# tcact1 – aspartate carbamoyltransferase in Trypanosoma cruzi

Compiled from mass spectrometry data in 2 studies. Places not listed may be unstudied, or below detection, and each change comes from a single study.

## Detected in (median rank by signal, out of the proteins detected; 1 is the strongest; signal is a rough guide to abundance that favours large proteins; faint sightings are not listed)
cultured cells (Trypanosoma cruzi with Rattus norvegicus)  #670 of 3100 (1 study)
cultured cells  #810 of 2600 (2 studies, 750 to 870)

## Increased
Trypanosoma cruzi Sylvio X10 metacyclic trypomastigotes purified from culture vs Trypanosoma cruzi Sylvio X10 epimastigotes from axenic culture | metacyclic trypomastigotes vs epimastigotes | 1.4x (n=4)
Trypanosoma cruzi Sylvio X10 amastigotes purified from infected H9-C2 cardiomyocyte cultures vs Trypanosoma cruzi Sylvio X10 epimastigotes from axenic culture | amastigotes vs epimastigotes | 1.4x (n=4)